## Sodium channel regulatory subunit beta-2 (Scn2b) in Rattus norvegicus

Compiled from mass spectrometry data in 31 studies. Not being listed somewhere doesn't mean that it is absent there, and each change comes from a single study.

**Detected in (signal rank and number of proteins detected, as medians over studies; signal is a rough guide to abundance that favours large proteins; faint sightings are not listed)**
* cerebral cortex — rank 350 of 3900 (1 study)
* nucleus accumbens — rank 680 of 5900 (2 studies, 580 to 770)
* lateral septum — rank 950 of 3800 (1 study)
* brain — rank 940 of 3300 (7 studies, 550 to 2300)
* medial amygdala — rank 1200 of 4500 (1 study)
* frontal cortex — rank 1300 of 5800 (2 studies)
* medial prefrontal cortex — rank 1300 of 4500 (1 study)
* hippocampus — rank 1400 of 4600 (8 studies, middle half 690 to 1600)
* neocortex — rank 1300 of 3300 (1 study)
* spinal cord — rank 2400 of 5500 (4 studies, 1500 to 3200)
* neurointermediate lobe of pituitary — rank 3900 of 7000 (1 study)

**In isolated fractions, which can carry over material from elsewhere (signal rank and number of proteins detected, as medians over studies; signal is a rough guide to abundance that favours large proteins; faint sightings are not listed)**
* cortical neurons, cell surface — rank 13 of 830 (1 study)
* frontal cortex, synaptosomes — rank 750 of 6700 (1 study)
* hippocampus, synaptosomes — rank 520 of 2100 (1 study)
* prefrontal cortex, synaptosomes — rank 480 of 1800 (1 study)
* striatum, membranes — rank 570 of 2400 (1 study)
* hippocampus, synaptoneurosomes — rank 770 of 3800 (1 study)

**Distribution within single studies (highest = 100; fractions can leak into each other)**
* brain 100

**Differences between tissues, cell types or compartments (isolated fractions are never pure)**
* brain vs liver [Rattus norvegicus]: quantified only in brain (n=3)
* liver vs brain [Rattus norvegicus]: quantified only in brain (n=8, technical repeats)